== MORF4L1 Mortality factor 4-like protein 1, Homo sapiens (entries 1 to 203 of 611) ==

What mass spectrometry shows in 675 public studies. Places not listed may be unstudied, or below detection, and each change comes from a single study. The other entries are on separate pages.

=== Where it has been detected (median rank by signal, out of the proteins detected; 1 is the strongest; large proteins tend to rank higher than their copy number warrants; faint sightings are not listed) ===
metastatic pancreatic ductal adenocarcinoma tumor [no. 330 of 7000 (1 study)]
testis [no. 1100 of 5700 (1 study)]
MEL202 R625G-DEG cells [no. 1400 of 7900 (1 study)]
Huh7 cells (Homo sapiens with Severe acute respiratory syndrome coronavirus 2) [no. 1500 of 7600 (1 study)]
naive pluripotent stem cells [no. 1100 of 4300 (1 study)]
293T cells [no. 1500 of 7600 (1 study)]
C-28/I2 cells [no. 1100 of 3800 (1 study)]
A549 cells (Homo sapiens with Simian adenovirus Y25 with Severe acute respiratory syndrome coronavirus 2) [no. 1400 of 6400 (1 study)]
293T cells (Homo sapiens with Severe acute respiratory syndrome coronavirus 2) [no. 1600 of 7600 (1 study)]
hESC-derived organoids [no. 1500 of 7200 (1 study)]
stem cell-derived cerebral organoids [no. 1400 of 5600 (1 study)]
trophectoderm-like cells [no. 1700 of 8600 (1 study)]
hCMEC/D3 cells [no. 1400 of 5500 (2 studies, 530 to 2200)]
NALM-6 cells [no. 1700 of 8100 (1 study)]
RCC4 cells [no. 1600 of 6300 (1 study)]
Merkel cell carcinoma xenograft tumor (Homo sapiens with Mus musculus) [no. 2000 of 11000 (1 study)]
LM2 cells [no. 1700 of 7400 (1 study)]
HPB-ALL cells [no. 1100 of 3200 (1 study)]
Mast97 cells [no. 1800 of 8700 (1 study)]
KYSE-270 cells [no. 1800 of 8300 (1 study)]
NT2-D1 cells [no. 1400 of 4800 (1 study)]
embryonic stem cells [no. 1700 of 7100 (6 studies, 1000 to 2700)]
KM12C cells [no. 1700 of 6800 (1 study)]
KBM-7 cells [no. 1900 of 7500 (1 study)]
KM12 cells [no. 1800 of 6700 (1 study)]
embryoid bodies [no. 1800 of 7200 (1 study)]
SU.86.86 cells [no. 1900 of 7900 (1 study)]
GP2d cells [no. 1700 of 6200 (1 study)]
iPSC-derived cardiomyocyte differentiation culture [no. 1400 of 4400 (1 study)]
LS174T cells [no. 1700 of 6000 (1 study)]
MAST109 cells [no. 2000 of 8700 (1 study)]
induced pluripotent stem cells [no. 1900 of 7300 (18 studies, middle half 1500 to 2800)]
iPSC-derived cardiac cells [no. 1900 of 6800 (1 study)]
iPSC-derived dopaminergic neurons [no. 2100 of 8800 (1 study)]
OCI-Ly1 cells [no. 2000 of 7900 (1 study)]
PLB-985 cells [no. 1700 of 5900 (1 study)]
SKM-1 cells [no. 1800 of 6000 (1 study)]
KM12L4a cells [no. 1700 of 5600 (1 study)]
EOL-1 cells [no. 1700 of 5900 (1 study)]
MD55A3 cells [no. 2000 of 7700 (1 study)]
HSB-2 cells [no. 1300 of 3300 (1 study)]
HFFF-TERT fibroblasts (Homo sapiens with human cytomegalovirus) [no. 1800 of 5800 (1 study)]
T-ALL cells [no. 1600 of 4800 (2 studies, 1400 to 1800)]
neural stem cells [no. 2200 of 8400 (2 studies, 1500 to 2800)]
HLE-B3 cells [no. 1600 of 4600 (1 study)]
1321N1 cells [no. 2500 of 11000 (1 study)]
TEX cells [no. 2000 of 6800 (1 study)]
HCC1937 cells [no. 1500 of 4100 (1 study)]
blastocyst [no. 1800 of 5800 (1 study)]
lymphoma cell lines [no. 2300 of 9100 (1 study)]
Jurkat cells [no. 2000 of 6300 (16 studies, middle half 1700 to 2800)]
OVCAR-8 cells [no. 2000 of 6300 (2 studies, 1900 to 2100)]
RC-K8 cells [no. 2200 of 7800 (1 study)]
MDA-MB-435 cells [no. 1100 of 2000 (1 study)]
THP-1 cells [no. 1900 of 5900 (13 studies, middle half 1600 to 2600)]
iPSC-derived neuronal cells [no. 2200 of 7600 (1 study)]
A549 cells (Homo sapiens with Influenza A virus) [no. 2400 of 8600 (3 studies, 2200 to 4200)]
HL-60 cells [no. 1900 of 5500 (4 studies, 1500 to 3200)]
SK-N-BE(2) cells [no. 2100 of 6600 (2 studies, 1700 to 2400)]
glioma stem cells [no. 2200 of 7000 (3 studies, 2100 to 3000)]
T-REx-293 cells [no. 2200 of 7100 (2 studies, 2000 to 2400)]
KCNR cells [no. 2400 of 8700 (1 study)]
colon cancer cells [no. 2000 of 6100 (1 study)]
MOLT-4 cells [no. 1900 of 5600 (2 studies, 1500 to 2300)]
SU-DIPGXIII cells [no. 1300 of 2600 (1 study)]
OCI-AML3 cells [no. 1700 of 4300 (3 studies, 1700 to 2300)]
HCT-15 cells [no. 1900 of 5400 (1 study)]
KG-1 cells [no. 2000 of 6000 (1 study)]
neural progenitor cells [no. 2200 of 7300 (3 studies, 1400 to 2400)]
SD-1 cells [no. 2000 of 5700 (1 study)]
Huh7 cells [no. 2300 of 7500 (8 studies, middle half 1900 to 2600)]
ML-2 cells [no. 2000 of 5800 (1 study)]
NB4 cells [no. 1900 of 4900 (2 studies, 1600 to 2200)]
tonsil [no. 1900 of 5000 (1 study)]
KM12SM cells [no. 2200 of 6700 (1 study)]
RS4;11 cells [no. 2100 of 5800 (1 study)]
TIG-3 cells [no. 2200 of 6700 (1 study)]
KG-1a cells [no. 2100 of 6000 (1 study)]
glioblastoma cells [no. 2300 of 7200 (3 studies, 2100 to 5600)]
MCF-7 cells [no. 2200 of 6400 (21 studies, middle half 1800 to 2700)]
BE(2)-C cells [no. 2000 of 5400 (2 studies, 1500 to 2500)]
MM6 cells [no. 2100 of 5900 (1 study)]
SK-MEL-239 cells [no. 1900 of 4700 (1 study)]
CaOV3 cells [no. 2000 of 5000 (1 study)]
SW620 cells [no. 2300 of 6800 (3 studies, 1900 to 3800)]
pluripotent stem cells [no. 2100 of 5600 (1 study)]
U2OS cells [no. 2100 of 5400 (17 studies, middle half 1900 to 2800)]
iPSC-derived cardiomyocytes [no. 2200 of 6400 (4 studies, 1300 to 3900)]
SK-N-BE(2) cells (Homo sapiens with Human alphaherpesvirus 3) [no. 2100 of 5600 (1 study)]
OCI-AML2 cells [no. 2000 of 5200 (2 studies, 2000 to 2100)]
ME-1 cells [no. 2100 of 5800 (1 study)]
GAMG cells [no. 2400 of 7000 (2 studies, 2000 to 2700)]
HCT116 cells [no. 2200 of 6000 (25 studies, middle half 1900 to 2700)]
Mono-Mac-6 cells [no. 2200 of 6000 (1 study)]
CD4+ CAR-T cells [no. 2100 of 5100 (1 study)]
HEK293T cells [no. 2200 of 5700 (30 studies, middle half 1800 to 2800)]
RKO cells [no. 2500 of 7300 (3 studies, 1400 to 4100)]
Hs 578T cells [no. 2200 of 5600 (2 studies, 1800 to 2500)]
HEK293 cells [no. 2400 of 6600 (39 studies, middle half 1900 to 2700)]
Huh7 cells (Homo sapiens with SARS coronavirus) [no. 2400 of 6500 (1 study)]
UT-7 cells [no. 2300 of 5900 (1 study)]
MCF7 and T47D cells [no. 2600 of 7400 (1 study)]
AC16 cells [no. 2400 of 6500 (2 studies, 1400 to 3400)]
Kasumi-1 cells [no. 2100 of 5200 (2 studies, 2100 to 2200)]
CCRF-CEM cells [no. 1800 of 3600 (1 study)]
P12-ICHIKAWA cells [no. 1700 of 3300 (1 study)]
Flp-In 293 cells [no. 2600 of 7700 (1 study)]
MO3.13 cells [no. 1700 of 3200 (1 study)]
leukemic stem/progenitor cells [no. 2700 of 7800 (1 study)]
CD4+CCR6+ T cells [no. 2200 of 5000 (1 study)]
SW480 cells [no. 2600 of 6900 (7 studies, 1600 to 5400)]
Huh7 cells (Homo sapiens with MERS coronavirus) [no. 2500 of 6900 (1 study)]
H9 embryonic stem cells [no. 2100 of 4600 (1 study)]
cerebral organoids [no. 2600 of 7200 (4 studies, 1700 to 4400)]
PL-21 cells [no. 2300 of 5700 (1 study)]
MDA-MB-415 cells [no. 2000 of 4000 (1 study)]
naive T cells [no. 2300 of 5400 (1 study)]
iPSC-derived neural cells [no. 2800 of 8300 (1 study)]
LNCaP AI cells [no. 2600 of 6700 (1 study)]
HT-1080 cells [no. 2500 of 6200 (4 studies, 2000 to 3600)]
HAP1 cells [no. 2600 of 7100 (9 studies, middle half 2100 to 2700)]
ARPE-19 cells [no. 2900 of 8300 (1 study)]
Ewing sarcoma xenograft tumors (Homo sapiens with Mus musculus) [no. 2300 of 5600 (1 study)]
SIG-M5 cells [no. 2400 of 5800 (1 study)]
HMC3 cells [no. 2800 of 8100 (2 studies, 1800 to 3900)]
DU145 cells [no. 2500 of 6200 (2 studies, 1700 to 3300)]
SUM159PT cells [no. 2400 of 5600 (3 studies, 1600 to 3100)]
mobilized peripheral blood CD34+ cells [no. 2900 of 8300 (1 study)]
HaCaT cells [no. 2900 of 8400 (3 studies, 2200 to 4600)]
MV4-11 cells [no. 2500 of 6300 (6 studies, 1700 to 4100)]
A549-hACE2 cells [no. 2600 of 6700 (1 study)]
SK-N-BE(2)-C cells [no. 2200 of 4700 (1 study)]
peripheral blood leukemia cells [no. 2400 of 5600 (3 studies, 2400 to 2600)]
T47D cells [no. 2100 of 4300 (8 studies, middle half 1700 to 2400)]
MUTZ-3 cells [no. 2100 of 4200 (1 study)]
OE33 cells [no. 2400 of 5500 (1 study)]
COR-L24 cells [no. 3000 of 8500 (1 study)]
ChiPS4 cells [no. 2000 of 3900 (1 study)]
MNT-1 cells [no. 2500 of 5800 (2 studies, 2100 to 2800)]
SET-2 cells [no. 2500 of 5900 (1 study)]
OECM-1 cells [no. 2700 of 6700 (1 study)]
A375R cells [no. 2400 of 5600 (1 study)]
Calu-3 cells (Homo sapiens with Severe acute respiratory syndrome coronavirus 2) [no. 2800 of 7400 (4 studies, 2100 to 3700)]
MDA-MB-231 cells [no. 2500 of 5700 (21 studies, middle half 2200 to 3000)]
AC16 cells (Homo sapiens with Severe acute respiratory syndrome coronavirus 2) [no. 2200 of 4400 (1 study)]
VCaP cells [no. 2600 of 6300 (2 studies, 2300 to 3000)]
neurons [no. 2500 of 5800 (1 study)]
peripheral blood AML blasts [no. 2500 of 5500 (1 study)]
QBI-293 cells [no. 2800 of 7000 (1 study)]
AML cells [no. 2500 of 5800 (4 studies, 1300 to 3200)]
MDA-MB-231-LM2 cells [no. 2500 of 5600 (1 study)]
DAOY cells [no. 2600 of 5900 (2 studies, 2500 to 2600)]
MOLT-16 cells [no. 1900 of 3400 (1 study)]
NCI-H1568 cells [no. 2800 of 7200 (1 study)]
HEL92.1.7 cells [no. 2600 of 5800 (1 study)]
SNU-C5 cells [no. 3000 of 8000 (1 study)]
OCI-AML5 cells [no. 2600 of 5900 (1 study)]
A549-hACE2 cells (Homo sapiens with Severe acute respiratory syndrome coronavirus 2) [no. 2800 of 6700 (1 study)]
HEL cells [no. 2500 of 5500 (1 study)]
SNU-C5 cells (Homo sapiens with Escherichia coli) [no. 3300 of 9100 (1 study)]
HPNE cells [no. 2400 of 4900 (1 study)]
HPAF-II cells [no. 2400 of 4900 (1 study)]
memory T cells [no. 2600 of 5500 (1 study)]
NCI-H660 cells [no. 3400 of 9500 (1 study)]
U937 cells [no. 2600 of 5800 (5 studies, 1800 to 3100)]
HepG2 cells [no. 2800 of 6700 (17 studies, middle half 1900 to 3400)]
ERα-CALUX cells [no. 2400 of 4700 (1 study)]
D283 Med cells [no. 3400 of 9600 (1 study)]
prostate cancer cells [no. 2900 of 7100 (3 studies, 520 to 3900)]
OV231 cells [no. 3000 of 7200 (1 study)]
gastric cancer cell lines [no. 3000 of 7500 (1 study)]
Caco-2 cells [no. 2300 of 4500 (3 studies, 2300 to 2800)]
Calu-3 cells [no. 3000 of 7400 (2 studies, 2500 to 3600)]
NBL-S cells [no. 2200 of 3900 (1 study)]
cholangiocytes [no. 3000 of 7500 (1 study)]
MOLM-13 cells [no. 2700 of 5800 (3 studies, 2200 to 3400)]
activated CD4+ T cells [no. 2100 of 3400 (1 study)]
A375 cells [no. 2800 of 6000 (12 studies, middle half 2400 to 3100)]
IMR-32 cells [no. 2000 of 3200 (1 study)]
AML blasts [no. 2700 of 5800 (2 studies, 2600 to 2800)]
fibroblasts (Homo sapiens with Human betaherpesvirus 5) [no. 3000 of 6900 (1 study)]
SUP-T1 cells [no. 2000 of 3100 (1 study)]
WM239A cells [no. 3000 of 7200 (1 study)]
iPSC-derived astrocytes (Homo sapiens with JC polyomavirus) [no. 3100 of 7600 (1 study)]
CD8+ CAR-T cells [no. 2900 of 6400 (1 study)]
Capan-2 cells [no. 2500 of 4900 (1 study)]
CHME3 cells [no. 2200 of 3800 (1 study)]
cancer cell lines [no. 3000 of 6900 (2 studies, 2100 to 3900)]
T cells [no. 2300 of 4200 (4 studies, 1600 to 3000)]
Caco-2 cells (Homo sapiens with Severe acute respiratory syndrome coronavirus 2) [no. 2600 of 5100 (4 studies, 2500 to 3600)]
A549-ACE2 cells (Homo sapiens with Severe acute respiratory syndrome coronavirus 2) [no. 2700 of 5400 (2 studies, 2100 to 3200)]
LP-1 cells [no. 3300 of 8100 (1 study)]
22Rv1 cells [no. 2700 of 5600 (6 studies, 1800 to 3500)]
kidney tubular epithelial cells [no. 3500 of 9200 (1 study)]
LNCaP cells [no. 2900 of 6400 (4 studies, 1900 to 3900)]
HT-29 cells [no. 3300 of 8300 (4 studies, 2500 to 3900)]
K562 cells [no. 3000 of 6900 (13 studies, middle half 2100 to 3500)]
induced regulatory T cells [no. 2200 of 3500 (1 study)]
DLD-1 cells [no. 3000 of 6600 (5 studies, 1500 to 3900)]
KARPAS-45 cells [no. 2100 of 3400 (1 study)]
double-positive cells [no. 2800 of 5800 (1 study)]
Hep3B2.1-7 cells [no. 3000 of 6600 (1 study)]
T2 cells [no. 2500 of 4700 (1 study)]